**TG 25:0_18:2_18:2**

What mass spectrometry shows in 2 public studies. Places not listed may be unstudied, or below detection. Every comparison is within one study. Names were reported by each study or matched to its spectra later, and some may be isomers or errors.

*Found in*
- bulb (Allium sativum); 1 study
- perigonadal white adipose tissue (Mus musculus); 1 study
- fruit (Solanum lycopersicum); 1 study